== Homo sapiens WD repeat-containing protein 81 (WDR81) [Q562E7] (entries 1 to 178 of 356) ==

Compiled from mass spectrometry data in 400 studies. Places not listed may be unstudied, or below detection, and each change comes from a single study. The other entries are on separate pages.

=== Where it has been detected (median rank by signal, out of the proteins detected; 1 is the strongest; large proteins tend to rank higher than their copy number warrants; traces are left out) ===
  SK-MEL-2 cells: rank 650 of 6600 (1 study)
  blood: rank 560 of 3400 (1 study)
  UPMD2 cells: rank 770 of 3200 (1 study)
  kidney tubules: rank 990 of 5000 (1 study)
  SK-MEL-28 cells: rank 1700 of 11000 (1 study)
  OCI-Ly1 cells: rank 1500 of 7900 (1 study)
  EGI-1 cells: rank 1300 of 5800 (1 study)
  D283 Med cells: rank 1900 of 9600 (1 study)
  synovial membrane: rank 1600 of 7000 (1 study)
  red blood cells: rank 580 of 840 (1 study)
  iPSC-derived microglia: rank 1500 of 4800 (4 studies, 1300 to 1900)
  RC-K8 cells: rank 1900 of 7800 (1 study)
  choroid plexus organoids: rank 1700 of 6300 (1 study)
  92-1 cells: rank 1200 of 2900 (1 study)
  organotypic epidermis: rank 1800 of 6700 (1 study)
  kidney tubulointerstitium: rank 1900 of 6800 (1 study)
  TEX cells: rank 1900 of 6800 (1 study)
  iPSC-derived retinal pigment epithelium: rank 2000 of 7600 (1 study)
  kidney cortex: rank 1900 of 6200 (1 study)
  THP-1 macrophages (Homo sapiens with Vaccinia virus): rank 2100 of 7200 (1 study)
  peripheral blood mononuclear cells: rank 1800 of 5500 (2 studies, 1600 to 2000)
  JJN-3 cells: rank 2300 of 8400 (1 study)
  KM12 cells: rank 2000 of 6700 (1 study)
  iPSC-derived macrophages: rank 1700 of 4500 (4 studies, 1100 to 2200)
  CD8+ CAR-T cells: rank 2000 of 6400 (1 study)
  kidney tubular epithelial cells: rank 2500 of 9200 (1 study)
  soleus muscle: rank 2000 of 5800 (1 study)
  HCCLM3 cells: rank 2000 of 5800 (1 study)
  retinal pigment epithelium: rank 2300 of 7100 (1 study)
  bone marrow reticulocytes: rank 1100 of 1700 (1 study)
  renal proximal tubular epithelial cells: rank 2400 of 7500 (1 study)
  A-498 cells: rank 2300 of 7400 (1 study)
  cultured breast cell line: rank 2300 of 6900 (1 study)
  CD34+ hematopoietic stem/progenitor cells: rank 2300 of 7000 (1 study)
  renal proximal tubular epithelial cells (Homo sapiens with BK polyomavirus): rank 2400 of 7500 (1 study)
  T47D cells: rank 2100 of 5700 (2 studies, 1100 to 3200)
  skin tumor: rank 2300 of 6500 (1 study)
  macrophages: rank 1700 of 3600 (2 studies, 1400 to 2000)
  skeletal muscle fibers: rank 1600 of 3200 (1 study)
  Mast97 cells: rank 2700 of 8700 (1 study)
  KCNR cells: rank 2800 of 8700 (1 study)
  MAST109 cells: rank 2800 of 8700 (1 study)
  exocrine pancreas: rank 2500 of 6700 (1 study)
  monocyte-derived macrophages: rank 2300 of 5800 (5 studies, 1300 to 4000)
  MNT-1 cells: rank 2300 of 5800 (2 studies, 1500 to 3200)
  prefrontal cortex: rank 2900 of 8500 (1 study)
  blood neutrophils: rank 2100 of 4500 (2 studies, 1000 to 3200)
  naive T cells: rank 2300 of 5400 (1 study)
  chronic lymphocytic leukemia cells: rank 1900 of 3800 (3 studies, 1400 to 2400)
  OCI-AML3 cells: rank 2300 of 5200 (2 studies, 2200 to 2300)
  NCI-H929 cells: rank 2900 of 8500 (1 study)
  CD3+ T cells: rank 1800 of 3100 (1 study)
  pancreatic islets: rank 2400 of 5800 (2 studies, 1900 to 3000)
  memory T cells: rank 2400 of 5500 (1 study)
  K029A cells: rank 2600 of 6600 (1 study)
  kidney: rank 2200 of 4500 (3 studies, 1300 to 3400)
  AML blasts: rank 2400 of 5800 (2 studies, 2000 to 2900)
  adipose tissue mast cells: rank 1800 of 3000 (1 study)
  peripheral blood AML blasts: rank 2400 of 5500 (1 study)
  liver sinusoidal endothelial cells: rank 2700 of 6800 (1 study)
  SW480 and SW620 cells: rank 2000 of 3700 (1 study)
  KBM-7 cells: rank 2900 of 7500 (1 study)
  U251 cells: rank 2500 of 5400 (1 study)
  substantia nigra: rank 2500 of 5200 (1 study)
  pleura: rank 2500 of 5500 (1 study)
  intestine: rank 1700 of 2600 (1 study)
  LS180 cells: rank 3600 of 11000 (1 study)
  medulloblastoma: rank 3000 of 7700 (2 studies, 2800 to 3300)
  cardiac microtissues: rank 1800 of 2800 (1 study)
  skull bone marrow: rank 2300 of 4300 (1 study)
  conventional CD4+ T cells: rank 1900 of 3000 (1 study)
  hepatic stellate cells: rank 2800 of 6400 (1 study)
  hepatocytes: rank 2400 of 4600 (2 studies, 2300 to 2500)
  circulating osteoprogenitor cells: rank 1900 of 2900 (1 study)
  WM239A cells: rank 3000 of 7200 (1 study)
  urothelial cells (Homo sapiens with BK polyomavirus): rank 3100 of 7500 (1 study)
  MIA PaCa-2 cells: rank 3000 of 6800 (5 studies, 2300 to 4700)
  skin mast cells: rank 1900 of 2900 (1 study)
  A2780 cells: rank 3100 of 7600 (2 studies, 2600 to 3700)
  lung: rank 3400 of 8800 (3 studies, 2800 to 3500)
  MD55A3 cells: rank 3200 of 7700 (1 study)
  colon goblet cells: rank 3000 of 6800 (1 study)
  craniopharyngioma: rank 2600 of 5300 (1 study)
  urothelial cells: rank 3200 of 7500 (1 study)
  peripheral blood leukemia cells: rank 2800 of 5600 (3 studies, 2700 to 3000)
  MM.1S cells: rank 3200 of 7600 (2 studies, 2900 to 3600)
  medulloblastoma tumor: rank 3400 of 8300 (1 study)
  bronchoalveolar lavage fluid: rank 2500 of 4600 (1 study)
  cultured cancer cells: rank 3400 of 8300 (1 study)
  sperm: rank 3100 of 6800 (2 studies, 2500 to 3600)
  NB1 cells: rank 3400 of 8300 (2 studies, 2300 to 4500)
  brain: rank 2700 of 5100 (3 studies, 2600 to 3000)
  cultured adipocytes: rank 2900 of 6000 (1 study)
  CD4+ T cells: rank 3300 of 7700 (2 studies, 3000 to 3600)
  pancreas: rank 3000 of 6200 (3 studies, 1600 to 3200)
  MEL202 R625G-DEG cells: rank 3400 of 7900 (1 study)
  regulatory T cells: rank 2100 of 3100 (1 study)
  LGG275 astrocytoma cells: rank 2800 of 5300 (1 study)
  Huh7 cells (Homo sapiens with MERS coronavirus): rank 3200 of 6900 (1 study)
  Huh7 cells: rank 3600 of 9000 (4 studies, 1800 to 5200)
  skin: rank 2700 of 5000 (2 studies, 2600 to 2900)
  breast tumor: rank 3200 of 6700 (1 study)
  HUVEC-CS cells: rank 3000 of 5900 (1 study)
  lung tumor: rank 2900 of 5700 (2 studies, 2000 to 3800)
  DAOY cells: rank 3000 of 5900 (2 studies, 1700 to 4300)
  microglia: rank 3300 of 7200 (1 study)
  pelvis bone marrow: rank 2900 of 5500 (1 study)
  frontal cortex: rank 2900 of 5300 (2 studies, 2000 to 3700)
  pancreatic tumor: rank 3600 of 8200 (2 studies, 2900 to 4200)
  pancreatic neuroendocrine neoplasm: rank 3300 of 7000 (1 study)
  H441 cells: rank 3500 of 7700 (2 studies, 1700 to 5200)
  tumor-associated macrophages: rank 2700 of 4700 (2 studies, 1600 to 3800)
  Burkitt lymphoma tumor: rank 2800 of 4900 (1 study)
  articular chondrocytes: rank 3400 of 7200 (1 study)
  melanoma: rank 3400 of 7300 (3 studies, 3300 to 4400)
  SaOS-2 cells: rank 2900 of 5400 (2 studies, 1700 to 4200)
  SK-BR-3 cells: rank 3000 of 5600 (1 study)
  hippocampus: rank 2900 of 5300 (1 study)
  HMC3 cells: rank 3700 of 8200 (1 study)
  vertebra bone marrow: rank 3000 of 5400 (1 study)
  MV4-11 cells: rank 3400 of 7000 (4 studies, 2700 to 4000)
  ovarian clear cell carcinoma cells: rank 3200 of 6100 (1 study)
  VL-17A cells: rank 3200 of 6100 (1 study)
  mesenchymal stem cells: rank 3400 of 6900 (2 studies, 3100 to 3800)
  cancer cell lines: rank 3500 of 7300 (1 study)
  A549 cells (Homo sapiens with Simian adenovirus Y25 with Severe acute respiratory syndrome coronavirus 2): rank 3300 of 6400 (1 study)
  mesangial cells: rank 3500 of 6800 (1 study)
  blood platelets: rank 2700 of 4100 (1 study)
  dermal fibroblasts: rank 3500 of 6700 (2 studies, 2700 to 4200)
  GSC456 glioblastoma stem cells: rank 3500 of 7000 (1 study)
  SW480 cells: rank 3700 of 7400 (4 studies, 3100 to 4800)
  THP-1 macrophages: rank 3200 of 5500 (4 studies, 2100 to 3500)
  thoracic aorta: rank 3500 of 6800 (1 study)
  CA1 region of hippocampus: rank 3200 of 5300 (1 study)
  proximal tubular epithelial cells: rank 3500 of 6400 (1 study)
  THP-1 cells (Homo sapiens with Semliki Forest virus): rank 3000 of 4900 (1 study)
  skull: rank 2800 of 4200 (2 studies, 2200 to 3400)
  Huh7 cells (Homo sapiens with SARS coronavirus): rank 3500 of 6500 (1 study)
  NCI-H2030 cells: rank 3900 of 7900 (1 study)
  adrenal gland: rank 3600 of 6900 (2 studies, 2900 to 4400)
  OPM-2 cells: rank 3900 of 8100 (1 study)
  tumor: rank 3500 of 6200 (1 study)
  BT-549 cells: rank 3700 of 7200 (2 studies, 3600 to 3900)
  pelvis: rank 3300 of 5400 (1 study)
  NALM-6 cells: rank 4000 of 8100 (1 study)
  perirhinal cortex: rank 3100 of 4900 (1 study)
  LNCaP cells: rank 4200 of 8800 (1 study)
  iPSC-derived neural cells: rank 4000 of 8300 (1 study)
  ovarian tumor: rank 3800 of 7300 (3 studies, 3100 to 4000)
  AML cells: rank 3500 of 5800 (4 studies, 2800 to 4200)
  MOLM-13 cells: rank 3500 of 5800 (3 studies, 1600 to 4400)
  KM12C cells: rank 3700 of 6800 (1 study)
  22Rv1 cells: rank 3800 of 7000 (2 studies, 3300 to 4300)
  Huh1 cells: rank 3500 of 5900 (2 studies, 2100 to 4800)
  SH-SY5Y cells: rank 4200 of 8600 (8 studies, middle half 3900 to 4500)
  transplanted colon organoids: rank 3700 of 6700 (1 study)
  bone marrow plasma cells: rank 3500 of 5900 (1 study)
  MCF10A cells: rank 3900 of 7300 (4 studies, 2700 to 4800)
  NCI-H1975 cells: rank 4100 of 7900 (1 study)
  head and neck squamous cell carcinoma tumor: rank 4400 of 9200 (1 study)
  THP-1 cells: rank 3400 of 5500 (4 studies, 2800 to 3700)
  A549 cells: rank 4000 of 7400 (14 studies, middle half 3100 to 4300)
  A549 cells (Homo sapiens with Human adenovirus C serotype 5): rank 3500 of 5600 (1 study)
  HEK293T cells (Homo sapiens with Severe acute respiratory syndrome coronavirus 2): rank 3400 of 5200 (1 study)
  liver: rank 3400 of 5300 (5 studies, 2900 to 4500)
  iPSC-derived astrocytes: rank 3900 of 6900 (2 studies, 3300 to 4500)
  HepG2 cells: rank 4200 of 8200 (8 studies, middle half 3100 to 4800)
  KM12SM cells: rank 3800 of 6700 (1 study)
  HCT116 cells: rank 4300 of 8400 (4 studies, 2500 to 5500)
  esophagus: rank 3600 of 5900 (2 studies, 3400 to 3800)
  synovial fibroblasts: rank 3700 of 6000 (1 study)
  N/TERT-1 keratinocytes: rank 4000 of 6900 (1 study)
  prostate cancer organoids: rank 4000 of 7100 (1 study)
  SUM159PT cells: rank 3700 of 6000 (2 studies, 3000 to 4400)
  leukemic stem/progenitor cells: rank 4200 of 7800 (1 study)
  Ramos cells: rank 3900 of 6700 (2 studies, 3700 to 4100)
  iPSC-derived neuronal cells: rank 4200 of 7600 (1 study)
  midbrain organoids: rank 3800 of 6300 (1 study)